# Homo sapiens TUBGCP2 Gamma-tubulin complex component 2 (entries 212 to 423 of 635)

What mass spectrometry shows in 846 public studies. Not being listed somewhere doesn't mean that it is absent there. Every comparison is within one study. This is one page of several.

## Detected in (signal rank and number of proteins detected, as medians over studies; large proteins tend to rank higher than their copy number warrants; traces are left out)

SUM159PT cells | #2200 of 5600 (5 studies, 1200 to 2900)
Huh1 cells | #2200 of 5900 (2 studies, 1600 to 2900)
PL-21 cells | #2200 of 5700 (1 study)
OE19 cells | #1700 of 3200 (1 study)
LNCaP AI cells | #2400 of 6700 (1 study)
cancer cell lines | #2400 of 6900 (2 studies, 1300 to 3600)
skin | #2200 of 5400 (1 study)
KG-1a cells | #2300 of 6000 (1 study)
MM6 cells | #2300 of 5900 (1 study)
AsPC-1 cells | #2200 of 5300 (2 studies, 2100 to 2200)
JSQ-3 cells | #1700 of 3300 (1 study)
RPE1 cells | #2000 of 4600 (3 studies, 1800 to 2300)
dental pulp stem cells | #2000 of 4400 (1 study)
keratinocytes | #1900 of 4200 (5 studies, 1900 to 3000)
umbilical vein endothelial cells | #2300 of 5900 (3 studies, 560 to 3800)
MDA-MB-231 cells | #2200 of 5300 (26 studies, middle half 1600 to 2600)
UT-7 cells | #2300 of 5900 (1 study)
OVCAR-8 cells | #2400 of 6300 (2 studies, 2100 to 2700)
HFE145 cells | #1500 of 2400 (1 study)
pericytes (Homo sapiens with Severe acute respiratory syndrome coronavirus 2) | #2400 of 6500 (1 study)
MCF-7 cells | #2400 of 6400 (20 studies, middle half 1800 to 2700)
induced pluripotent stem cells | #2700 of 7700 (14 studies, middle half 2300 to 2900)
OV81.2 cells | #2600 of 7200 (1 study)
PNT1A cells | #2200 of 5300 (1 study)
iPSC-derived microglia | #2500 of 6700 (2 studies, 1900 to 3100)
trophoblast stem cells | #2200 of 5200 (2 studies, 1200 to 3200)
embryonic stem cells | #2600 of 7200 (5 studies, 1500 to 3400)
synovial fibroblasts | #2400 of 6000 (1 study)
iPSC-derived astrocytes (Homo sapiens with JC polyomavirus) | #2600 of 7600 (1 study)
induced neurons | #2700 of 7600 (3 studies, 1800 to 3100)
A549 cells (Homo sapiens with Influenza A virus) | #2600 of 7100 (4 studies, 2400 to 3400)
pelvis bone marrow | #2300 of 5500 (1 study)
HEL92.1.7 cells | #2300 of 5800 (1 study)
SU-DIPGXIII cells | #1600 of 2600 (1 study)
HAP1 cells | #2600 of 7100 (10 studies, middle half 1400 to 2900)
ARPE-19 cells | #2500 of 6600 (2 studies, 1800 to 3200)
MM.1S cells | #2400 of 5900 (7 studies, 1500 to 3500)
BT-20 cells | #2800 of 8100 (1 study)
SK-OV-3 cells | #2100 of 4400 (4 studies, 1600 to 2500)
MNT-1 cells | #2400 of 5800 (2 studies, 1800 to 3000)
CD4+ CAR-T cells | #2200 of 5100 (1 study)
KBM-7 cells | #2700 of 7500 (1 study)
bone marrow mesenchymal stromal cells | #2400 of 5800 (1 study)
metastatic tumor | #1400 of 2100 (1 study)
MelJuSo cells | #2200 of 5000 (2 studies, 2200 to 2300)
mobilized peripheral blood CD34+ cells | #2900 of 8300 (1 study)
HLE-B3 cells | #2100 of 4600 (1 study)
colon organoids | #2300 of 5400 (2 studies, 1800 to 2800)
DU145 cells | #2500 of 6200 (2 studies, 2000 to 3000)
SW480 cells | #2700 of 7400 (6 studies, 2200 to 3500)
K562 cells | #2500 of 6200 (19 studies, middle half 2100 to 3300)
U251 cells | #2300 of 5400 (3 studies, 1900 to 2900)
AML blasts | #2400 of 5800 (2 studies, 2000 to 2900)
fibroblasts | #2700 of 7300 (3 studies, 2400 to 3200)
A549-ACE2 cells (Homo sapiens with Severe acute respiratory syndrome coronavirus 2) | #2400 of 5700 (3 studies, 1800 to 3600)
A549-ACE2 cells | #2400 of 5700 (3 studies, 1800 to 3700)
urothelial tumoroids | #2000 of 3800 (1 study)
A673 cells | #2500 of 5900 (2 studies, 1800 to 3100)
H1299 cells | #2800 of 7500 (2 studies, 2700 to 2800)
limbal epithelial stem cells | #2100 of 4100 (1 study)
HCT116 cells | #2600 of 6700 (18 studies, middle half 2000 to 3200)
blastocyst | #2400 of 5800 (1 study)
midbrain organoids | #2500 of 6300 (1 study)
BT40 cells | #2200 of 4600 (1 study)
SD-1 cells | #2400 of 5700 (1 study)
meibomian gland carcinoma cells | #2000 of 3800 (1 study)
KM12C cells | #2600 of 6800 (1 study)
HFF-1 cells | #2400 of 5400 (3 studies, 2200 to 3400)
HT-29 cells | #2900 of 8300 (4 studies, 2000 to 3900)
lung microvascular endothelial cells | #2200 of 4600 (1 study)
pancreas | #2500 of 6200 (3 studies, 1000 to 3300)
tumor pericytes | #2400 of 5600 (1 study)
monocyte-derived macrophages | #2500 of 5800 (3 studies, 1800 to 3500)
breast tumor | #2700 of 6700 (1 study)
THP-1 macrophages | #2400 of 5500 (7 studies, 760 to 3000)
SK-N-BE(2) cells | #2600 of 6600 (2 studies, 2500 to 2800)
HEK293A cells | #2200 of 4400 (1 study)
iPSC-derived endothelial cells | #2700 of 6700 (1 study)
bronchial epithelial cells (Homo sapiens with Severe acute respiratory syndrome-related coronavirus) | #2400 of 5400 (1 study)
differentiated neurons | #1900 of 3200 (1 study)
vertebra bone marrow | #2400 of 5400 (1 study)
HSMM-C3 cells | #2100 of 4100 (1 study)
cerebral organoids | #2700 of 6800 (5 studies, 2200 to 3000)
HFF-1 cells (Homo sapiens with Human betaherpesvirus 5) | #2400 of 5100 (1 study)
BJ fibroblasts | #1700 of 2500 (1 study)
SNU-387 cells | #2600 of 6300 (2 studies, 2400 to 2800)
bronchial epithelial cells | #2500 of 5500 (1 study)
podocytes | #1600 of 2400 (1 study)
Caco-2 cells | #2400 of 5200 (5 studies, 1500 to 2800)
sperm | #2400 of 5000 (3 studies, 65 to 4600)
PC-3 cells | #2700 of 6400 (9 studies, middle half 2200 to 3400)
HPNE cells | #2400 of 4900 (1 study)
HMC3 cells | #3000 of 8100 (2 studies, 1300 to 4700)
bone marrow stromal stem cells | #2000 of 3700 (1 study)
HepG2 cells | #2900 of 7400 (14 studies, middle half 2000 to 3600)
neuroepithelial stem cells | #1900 of 3200 (1 study)
organotypic epidermis | #2800 of 6700 (1 study)
MFM223 and MDA-MB-231 cells | #2800 of 6900 (1 study)
DLD-1 cells | #2700 of 6600 (5 studies, 2000 to 3900)
HUVEC-CS cells | #2600 of 5900 (1 study)
A375R cells | #2500 of 5600 (1 study)
HepAD38 cells | #2200 of 4400 (1 study)
MIA PaCa-2 cells | #2600 of 6100 (8 studies, middle half 2200 to 2900)
MCF7 and T47D cells | #2900 of 7400 (1 study)
iPSC-derived neurons | #2800 of 6900 (5 studies, 2000 to 4200)
gingival fibroblasts (Homo sapiens with Human alphaherpesvirus 1) | #2400 of 5200 (1 study)
HUVEC | #2700 of 6500 (5 studies, 2600 to 3000)
KM12SM cells | #2800 of 6700 (1 study)
LM3 cells | #2500 of 5300 (1 study)
brain endothelial cells | #3100 of 8500 (1 study)
iPS cells | #2900 of 7100 (2 studies, 2800 to 2900)
Ishikawa cells | #2500 of 5400 (2 studies, 2400 to 2600)
BT-474 cells | #2600 of 5800 (4 studies, 1500 to 3200)
pancreatic tumor | #3100 of 8200 (2 studies, 2400 to 3900)
H460 cells | #2800 of 6500 (1 study)
IGROV1 cells | #2500 of 5200 (1 study)
craniopharyngioma | #2500 of 5300 (1 study)
colon goblet cells | #2800 of 6800 (1 study)
skeletal muscle myotubes | #2000 of 3400 (2 studies, 1800 to 2200)
A431 cells | #3100 of 7900 (3 studies, 2900 to 3600)
NBL-S cells | #2200 of 3900 (1 study)
kidney endothelial cells | #3200 of 8500 (1 study)
CD4+ T cells | #3100 of 7700 (2 studies, 2200 to 3900)
HPAC cells | #2700 of 6100 (1 study)
HD-MB03 cells | #2300 of 4300 (2 studies, 1700 to 2900)
AML cells | #2700 of 5800 (4 studies, 860 to 3800)
RD cells | #3100 of 7700 (2 studies, 2800 to 3400)
NT2-D1 cells | #2400 of 4800 (1 study)
leukemic stem/progenitor cells | #3100 of 7800 (1 study)
BLM cells | #3100 of 7700 (1 study)
H4 cells | #2500 of 5100 (1 study)
kidney | #2600 of 5400 (2 studies, 2400 to 2900)
frontal cortex | #2100 of 3300 (1 study)
iPSC-derived cortical neurons | #2600 of 5500 (2 studies, 2300 to 3000)
bronchial epithelial cells (Homo sapiens with Severe acute respiratory syndrome coronavirus 2) | #2600 of 5400 (1 study)
DAOY cells | #3000 of 7000 (1 study)
skin fibroblasts | #2400 of 4300 (6 studies, 1800 to 3500)
EGI-1 cells | #2700 of 5800 (1 study)
patient-derived tumoroids | #2900 of 6600 (1 study)
peripheral blood leukemia cells | #2700 of 5600 (3 studies, 2400 to 2700)
UPMM3 cells | #2000 of 3200 (1 study)
SCC61 cells | #2100 of 3300 (1 study)
cardiac endothelial cells | #3300 of 8400 (1 study)
neutrophils | #2200 of 3800 (2 studies, 1500 to 2900)
Caco-2 cells (Homo sapiens with Severe acute respiratory syndrome coronavirus 2) | #2600 of 5100 (4 studies, 2300 to 3200)
lung endothelial cells | #3400 of 8500 (1 study)
A-498 cells | #3100 of 7400 (1 study)
lung | #3100 of 7300 (4 studies, 2700 to 3800)
Calu-3 cells (Homo sapiens with Severe acute respiratory syndrome coronavirus 2) | #3200 of 7400 (3 studies, 3000 to 4500)
enteroids | #2900 of 6300 (1 study)
heart left ventricle | #3000 of 6800 (2 studies, 2900 to 3200)
dermal lymphatic endothelial cells | #2500 of 4600 (1 study)
pancreatic islets | #2800 of 5800 (2 studies, 2500 to 3100)
UPMM2 cells | #2000 of 3000 (1 study)
pluripotent stem cell-derived neurons | #2400 of 4100 (1 study)
ES-2 cells | #2600 of 4800 (1 study)
naive T cells | #2700 of 5400 (1 study)
A549 cells (Homo sapiens with Human adenovirus C serotype 5) | #2800 of 5600 (1 study)
colon | #2500 of 4600 (4 studies, 2300 to 3200)
mature monocyte-derived dendritic cells (Homo sapiens with human herpesvirus 2) | #2300 of 3800 (1 study)
JHOC-5 cells | #3100 of 6900 (2 studies, 2600 to 3600)
A549 cells (Homo sapiens with Severe acute respiratory syndrome coronavirus 2) | #2800 of 5500 (2 studies, 2400 to 3100)
HMy2.C1R cells | #3300 of 7700 (1 study)
Hs 578T cells | #2800 of 5600 (2 studies, 1600 to 4000)
Huh7 cells | #3200 of 7400 (9 studies, middle half 2100 to 3500)
monocytes | #2300 of 3900 (1 study)
SQ20B cells | #2100 of 3200 (1 study)
liver endothelial cells | #3400 of 8400 (1 study)
temporal artery | #2400 of 4200 (1 study)
neuroblastoma cells | #2300 of 3800 (1 study)
CD8+ CAR-T cells | #3000 of 6400 (1 study)
platelets | #2200 of 3500 (3 studies, 1400 to 2400)
glioma stem cells | #3500 of 8500 (2 studies, 3100 to 3900)
OPM-2 cells | #3400 of 8100 (1 study)
aortic endothelial cells | #3500 of 8600 (1 study)
endothelial colony forming cells | #3400 of 8300 (1 study)
SK-MEL-239 cells | #2600 of 4700 (1 study)
ovarian tumor | #3200 of 7300 (3 studies, 3000 to 4100)
SK-N-BE(2) cells (Homo sapiens with Human alphaherpesvirus 3) | #2800 of 5600 (1 study)
92-1 cells | #2100 of 2900 (1 study)
hepatic stellate cells | #3000 of 6400 (1 study)
activated CD4+ T cells | #2200 of 3400 (1 study)
stem cell-derived cerebral organoids | #2800 of 5600 (1 study)
dermal fibroblasts | #2900 of 5700 (8 studies, middle half 2400 to 3100)
H441 cells | #3400 of 7700 (2 studies, 3100 to 3600)
blood outgrowth endothelial cells | #3500 of 8300 (1 study)
OVSAHO cells | #2700 of 5000 (1 study)
differentiated neural progenitor cells | #2900 of 5900 (1 study)
SW480 and SW620 cells | #2300 of 3700 (1 study)
CD34+ bone marrow cells | #2500 of 4100 (1 study)
diffuse intrinsic pontine glioma cells | #2200 of 3300 (1 study)
gastric cancer cell lines | #3300 of 7500 (1 study)
AMO-1 cells | #2800 of 5300 (1 study)
KARPAS-45 cells | #2200 of 3400 (1 study)
colorectal adenoma | #2800 of 5200 (2 studies, 2500 to 3100)
A2780 cells | #3300 of 7300 (3 studies, 2800 to 3700)
pancreatic stellate cells | #2500 of 4200 (1 study)
MO3.13 cells | #2200 of 3200 (1 study)
colorectal tumor | #3500 of 8000 (2 studies, 3400 to 3600)
ERα-CALUX cells | #2700 of 4700 (1 study)
RERF-LC-KJ cells | #2200 of 3300 (1 study)
Panc-1 cells | #3200 of 6600 (5 studies, 2600 to 4000)
memory T cells | #2900 of 5500 (1 study)
proximal tubular epithelial cells | #3100 of 6400 (1 study)
LP-1 cells | #3500 of 8100 (1 study)
coronary artery smooth muscle cells | #2400 of 3800 (1 study)
iPSC-derived podocytes | #2300 of 3400 (1 study)
peripheral blood AML blasts | #2900 of 5500 (1 study)
LPS141 cells | #3200 of 6600 (1 study)
AC16 cells | #3200 of 6500 (2 studies, 3100 to 3300)
tumor | #3100 of 6200 (1 study)
trophectoderm-like cells | #3700 of 8600 (1 study)